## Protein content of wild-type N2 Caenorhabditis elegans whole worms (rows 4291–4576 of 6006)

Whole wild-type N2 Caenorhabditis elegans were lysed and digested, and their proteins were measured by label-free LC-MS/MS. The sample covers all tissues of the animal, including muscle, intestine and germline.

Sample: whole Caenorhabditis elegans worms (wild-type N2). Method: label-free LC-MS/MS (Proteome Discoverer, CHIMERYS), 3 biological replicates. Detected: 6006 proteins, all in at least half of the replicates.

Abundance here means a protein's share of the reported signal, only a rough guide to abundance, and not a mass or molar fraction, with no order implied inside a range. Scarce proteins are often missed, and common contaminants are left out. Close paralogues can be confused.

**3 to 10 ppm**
AMPKBI domain-containing protein (aakb-1); Tafazzin family protein (acl-3); ACid Phosphatase family (acp-5); Fatty Acid CoA Synthetase family (acs-2); FYVE-type domain-containing protein (aka-1); UDP-N-acetylglucosamine--dolichyl-phosphate N-acetylglucosaminephosphotransferase (algn-7); Amino_oxidase domain-containing protein (amx-2); Amine N-MethylTransferase (anmt-2); arginine kinase (argk-1); Autophagy-related protein 5 (atg-5); Autophagy-related protein 9 (atg-9); AT Hook plus PHD finger transcription factor (athp-1); Kunitz/Bovine pancreatic trypsin inhibitor domain protein (B0222.5); Protein CIP2A (B0432.7); BRO1 domain-containing protein BROX homolog (B0507.2); Protein containing ALS2cr12 (ALS2CR12) signature (B0507.8); Biogenesis of lysosome-related organelles complex 1 subunit 1 (blos-1); BTB/POZ domain-containing protein Y57A10B.3 (btb-14); BUD13 homolog (bud-13); Transmembrane protein 104 homolog (C03A3.2); DUF1248 domain-containing protein (C03G6.17); PAW domain-containing protein (C04E12.4); OB domain-containing protein (C06G3.8).
Protein phosphatase 1 regulatory subunit 11 (C07H6.2); Uncharacterized protein C09E9.1 (C09E9.1); CPG4 domain-containing protein (C14B1.9); DUF19 domain-containing protein (C17B7.12); CUB_2 domain-containing protein (C17H12.8); Uncharacterized protein (C18D11.1); SNF2-rel_dom domain-containing protein (C25F9.4); Phospholipid scramblase (C27B7.2); rRNA-processing protein UTP23 homolog (C34E10.10); MFS domain-containing protein (C42C1.8); Secreted protein (C43G2.3); phospholipase A2 (C45B2.6); THAP4_heme-bd domain-containing protein (C52G5.2); Thioredoxin domain-containing protein (C53D6.4); NAD(P)-binding protein (C55A6.7); Probable cation-transporting ATPase catp-6 (catp-6); CEntrosomal Protein (ccep-97); Cation Diffusion Facilitator family (cdf-2); Cyclin-dependent kinase 7 (cdk-7); C2H2-type domain-containing protein (CELE_D2030.7); GRAM domain-containing protein (CELE_F08B6.1); Xanthine dehydrogenase (CELE_F15E6.6); MFS domain-containing protein (CELE_F17C11.12).
CRAL-TRIO domain-containing protein (CELE_F20G2.3); GLOBIN domain-containing protein (CELE_F23D12.11); Ig-like domain-containing protein (CELE_F25E2.2); FBA_2 domain-containing protein (CELE_F25E5.5); Protein FAM91A1 (CELE_F33H2.2); EGF-like domain-containing protein (CELE_F40A3.2); ML domain-containing protein (CELE_F42A10.6); NTP_transf_2 domain-containing protein (CELE_F43H9.3); Tr-type G domain-containing protein (CELE_F46B6.6); E2F-associated phosphoprotein (CELE_F48E8.2); Serine/arginine repetitive matrix protein 2-like (CELE_F49C12.15); BACK domain-containing protein (CELE_F49E8.7); Conserved plasma membrane protein (CELE_F53B3.5); DEK_C domain-containing protein (CELE_F54D11.4); CW domain-containing protein (CELE_F54D5.4); Uncharacterized protein (CELE_F55D12.1); Rod_C domain-containing protein (CELE_F56G4.6); Copper transport protein (CELE_F58G6.7); ACT domain-containing protein (CELE_F59A2.5); CHK domain-containing protein (CELE_F59B1.8); PAN domain protein (CELE_H42K12.3); Growth arrest and DNA damage-inducible proteins-interacting protein 1 (CELE_K07A1.10); Asp_Arg_Hydrox domain-containing protein (CELE_K09A9.6).
Programmed cell death protein 6 (CELE_M04F3.4); Neuronal small secreted protein (CELE_R09F10.5); AMP_N domain-containing protein (CELE_R119.2); 50S ribosomal protein L33 (CELE_R186.8); Nuclear receptor domain-containing protein (CELE_T05B9.1); CUB_2 domain-containing protein (CELE_T05E12.6); NAM-associated domain-containing protein (CELE_T05F1.4); Cytochrome c oxidase assembly protein COX14 (CELE_T07A9.15); Small integral membrane protein 26 (CELE_T09A5.15); Transmembrane protein 53 (CELE_T10B11.6); Lipase_3 domain-containing protein (CELE_T10B5.7); Ig-like domain-containing protein (CELE_T10G3.3); EF-hand domain-containing protein (CELE_T10H9.8); Fibrinogen C-terminal domain-containing protein (CELE_T15B7.1); Uncharacterized protein (CELE_T21B10.4); HotDog ACOT-type domain-containing protein (CELE_T22B7.7); USP domain-containing protein (CELE_T22F3.2); Laminin EGF-like domain-containing protein (CELE_VC5.2); Probable RNA polymerase II nuclear localization protein SLC7A6OS (CELE_W01G7.4); N-acetyltransferase domain-containing protein (CELE_W02D7.4); DUF4105 domain-containing protein (CELE_W10G11.19); TPR_REGION domain-containing protein (CELE_Y106G6H.6); SPK domain-containing protein (CELE_Y14H12B.2).
WD_REPEATS_REGION domain-containing protein (CELE_Y41C4A.32); U3 small nucleolar RNA-associated protein 25 (CELE_Y41C4A.9); E3 ubiquitin-protein ligase UBR7 (CELE_Y48G10A.2); tRNA:m(4)X modification enzyme TRM13 (CELE_Y49A3A.3); Drf_GBD domain-containing protein (CELE_Y50D4C.5); Lipase_3 domain-containing protein (CELE_Y54G2A.45); Ubiquitin carboxyl-terminal hydrolase (CELE_Y55F3AM.9); Nucleotid_trans domain-containing protein (CELE_Y57G11C.31); Protein KTI12 homolog (CELE_Y57G11C.43); Brix domain-containing protein (CELE_Y69A2AR.1); BON domain-containing protein (CELE_Y71F9AR.4); AIP3 domain-containing protein (CELE_Y71H2AM.15); AB hydrolase-1 domain-containing protein (CELE_Y73C8B.2); titin (CELE_Y75B8A.13); MARVEL domain-containing protein (CELE_Y79H2A.2); E3 SUMO-protein ligase NSE2 (CELE_ZK1248.11); S1 motif domain-containing protein (CELE_ZK973.1); Carboxylic ester hydrolase (cest-35.1); COesterase domain-containing protein (cest-9.1); CID domain-containing protein (cids-2); C-type lectin domain-containing protein (clec-266); C-type lectin domain-containing protein (clec-84); CAP-Gly domain-containing linker protein 1 homolog (clip-1).
ATP-dependent Clp protease proteolytic subunit 1, mitochondrial (clpp-1); Cytochrome Oxidase Assembly subunits (coa-1); Rad21_Rec8 domain-containing protein (coh-1); Putative cuticle collagen 90 (col-90); Cytoplasmic polyadenylation element-binding protein 3 (cpb-3); Transgelin (cpn-2); Gut-specific cysteine proteinase (cpr-1); C-terminal-binding protein 1 (ctbp-1); Spliceosome-associated protein CWC15 homolog (cwc-15); CWF19-like protein 2 homolog (cwf-19L2); CYtochrome P450 family (cyp-35a5); Raptor_N domain-containing protein (daf-15); m7GpppN-mRNA hydrolase dcap-2 (dcap-2); D-aspartate oxidase 1 (ddo-1); DeHydrogenases, Short chain (dhs-23); DeHydrogenases, Short chain (dhs-4); J domain-containing protein (dnj-17); Histone-lysine N-methyltransferase, H3 lysine-79 specific (dot-1.1); Dipeptidyl peptidase family member 6 (dpf-6); Col_cuticle_N domain-containing protein (dpy-4); Protein Dr1 (dro-1); Kin17_mid domain-containing protein (dxbp-1); Exchange factor for Arf-6 (efa-6).
Regulator of G-protein signaling egl-10 (egl-10); Uncharacterized protein F10E9.4 (F10E9.4); Desumoylating isopeptidase 1 homolog (F36D4.5); Uncharacterized protein F44B9.2 (F44B9.2); Fatty Acid/Retinol binding protein (far-7); DUF3402 domain-containing protein (farl-11); Fatty acid 2-hydroxylase (fath-1); Sex-determining protein fem-1 (fem-1); Protein flightless-1 homolog (fli-1); Flavin-containing monooxygenase (fmo-3); FANCI_HD2 domain-containing protein (fnci-1); Putative glucosylceramidase 1 (gba-1); G-protein alpha subunit activating protein gbas-1 (gbas-1); Defective in germ line development protein 3 (gld-3); Germ layers disorganized gldi-3 (gldi-3); Amino acid transporter (glt-4); Putative polypeptide N-acetylgalactosaminyltransferase 10 (gly-10); GTP exchange factor for ARFs 1 (grp-1); Glutathione s-transferase kappa 2 (gstk-2); Glutathione transferase omega-1 (gsto-1); HAlF transporter (PGP related) (haf-7); Hist_deacetyl domain-containing protein (hda-5); Rap-GAP domain-containing protein (hgap-1).
High Incidence of Males (Increased X chromosome loss) (him-17); Heterogeneous nuclear RibonucleoProtein (HnRNP) A homolog (hrpa-2); Heterogeneous nuclear RibonucleoProtein (HnRNP) L homolog (hrpl-1); HORMA domain-containing protein (htp-2); Inhibitor of nuclear factor kappa-B kinase epsilon subunit homolog 1 (ikke-1); INTegrator complex Subunit homolog (ints-4); VWFA domain-containing protein (ints-6); phospholipase A2 (ipla-3); Juxtamembrane domain-associated catenin (jac-1); Beta-lactamase domain-containing protein (lact-1); AB hydrolase-1 domain-containing protein (lid-1); Lipase lipl-5 (lipl-5); LIR-2A protein (lir-2); LiPocalin-Related protein (lpr-4); LiPocalin-Related protein (lpr-6); LRRCT domain-containing protein (lron-3); MAGI (Membrane Associated Guanylate kinase Inverted) homolog (magi-1); MAP kinase-activated protein kinase mak-2 (mak-2); MBD_C domain-containing protein (mbd-2); Glutamine/asparagine-rich protein mdt-30 (mdt-30); MFS domain-containing protein (mfsd-10); SP-RING-type domain-containing protein (miz-1); MaLonyl CoA Decarboxylase (mlcd-1).
molybdopterin molybdotransferase (moc-2); GCFC domain-containing protein (mog-7); Multiple PDZ domain protein (mpz-1); MoRTal germline (mrt-1); Major sperm protein 77/79 (msp-77); Myotubularin phosphatase domain-containing protein (mtm-10); Phosphatidylinositol-3,5-bisphosphate 3-phosphatase MTMR6 (mtm-6); Probable peptide chain release factor 1, mitochondrial (mtrf-1L); Multivesicular body subunit 12A (mvb-12); N-acyl-phosphatidylethanolamine-hydrolyzing phospholipase D 2 (nape-2); Nuclear hormone receptor family member nhr-1 (nhr-1); Nuclear hormone receptor family member nhr-69 (nhr-69); Nuclear hormone receptor family member nhr-71 (nhr-71); PX domain-containing protein (nish-1); DNA N6-methyl adenine demethylase (nmad-1); Myosin motor domain-containing protein (nmy-3); Polynucleotide 5'-hydroxyl-kinase nol-9 (nol-9); Rho-GAP domain-containing protein (ocrl-1); Origin recognition complex subunit 2 (orc-2); GTPase-activating protein pac-1 (pac-1); Na(+)/H(+) exchanger protein 7 (pbo-4); PeriCentriolar MatriX Deficient (pcmd-1); Prolyl Carboxy Peptidase like (pcp-2).
Peptide transporter family 2 (pept-2); pre-mRNA 3' end processing protein pfs-2 (pfs-2); p-GlycoProtein related (pgp-12); Putative acid phosphatase 11 (pho-11); Intestinal acid PHOsphatase (pho-7); Protein pid-5 (pid-5); Maternal embryonic leucine zipper kinase (pig-1); AcidPPc domain-containing protein (plpp-1.2); DNA polymerase epsilon catalytic subunit (pole-1); Ribonuclease P/MRP protein subunit POP5 (popl-5); HUN domain-containing protein (pqn-80); Methyltransf_25 domain-containing protein (prmt-6); Pre-mRNA-splicing factor 18 (prp-18); Adenosine 3'-phospho 5'-phosphosulfate transporter 1 (pst-1); Putative RNA-binding protein R05D3.8 (R05D3.8); Uncharacterized calcium-binding protein R08D7.5 (R08D7.5); Ras-related protein Rab-3 (rab-3); Splicing factor 45 (rbm-17); RNase NYN domain-containing protein (rde-8); REPS (RalBP1-associated Eps domain-containing protein) homolog (reps-1); Replication factor C subunit 1 (rfc-1); riboflavin kinase (rfk-1); Man(5)GlcNAc(2)-PP-dolichol translocation protein RFT1 (rfth-1).
RRM domain-containing protein (rnp-5); Probable splicing factor, arginine/serine-rich 7 (rsp-7); Regulator of SYnapse formation (rsy-1); Splicing factor 3B subunit 4 (sap-49); SPK domain-containing protein (scb-1); Signal element on autosome protein 2 (sea-2); SHC-transforming protein homolog 1 (shc-1); Skp1-related protein (skr-8); Mitogen-activated protein kinase sma-5 (sma-5); Survival motor neuron protein (smn-1); Superoxide dismutase (sod-4); Protein regulator of cytokinesis 1 (spd-1); Inheritance of peroxisomes protein 1 (spg-20); Saposin B-type domain-containing protein (spp-14); Stomatin-2 (sto-2); Mediator of RNA polymerase II transcription subunit 23 (sur-2); Synaptonemal complex protein SYP-1 (syp-1); Uncharacterized protein T19C3.2 (T19C3.2); YccV-like domain-containing protein (tag-229); Transmembrane protein (tag-280); ApaG domain-containing protein (tag-307); Tubulin beta-4 chain (tbb-4); Tubulin-specific chaperone E (tbce-1).
Similar to Transporter Of divalent Cations (toc-1); Calpain-5 (tra-3); Trehalase (tre-1); Transient receptor potential cation channel subfamily A member 1 homolog (trpa-1); Ubiquitin-conjugating enzyme E2 1 (ubc-1); UBC core domain-containing protein (ubc-26); UBC core domain-containing protein (ubc-3); glucuronosyltransferase (ugt-41); Putative UDP-glucuronosyltransferase ugt-48 (ugt-48); UDP-glucuronosyltransferase (ugt-5); UDP-glucuronosyltransferase (ugt-61); AP-1 complex subunit mu-1-I (unc-101); UNC-34 (unc-34); Netrin receptor unc-40 (unc-40); Serine/threonine-protein kinase unc-51 (unc-51); Probable V-type proton ATPase subunit H 1 (vha-18); Vacuolar protein sorting-associated protein 16 homolog (vps-16); VPS37 C-terminal domain-containing protein (vps-37); Putative alpha-L-fucosidase (W03G11.3); WD repeat-containing protein 48 homolog (wdr-48); WD Repeat protein (wdr-62); Serine/threonine-protein kinase WNK (wnk-1); Warthog protein 1 (wrt-1).
DM13 domain-containing protein (XG314); NAD(P)H-hydrate epimerase (Y18D10A.3); ABC1 domain-containing protein (Y32H12A.7); Carnosine N-methyltransferase (Y48E1C.2); Uncharacterized protein ZC262.2 (ZC262.2); Zwei Ig domain protein zig-7 (zig-7); Zrt (ZRT), Irt- (IRT-) like Protein Transporter (zipt-2.4); Uncharacterized protein ZK1098.2 (ZK1098.2); ZO-1 (Zonula Occludens tight junctional protein) Ortholog (zoo-1); Serine/threonine-protein kinase zyg-8 (zyg-8).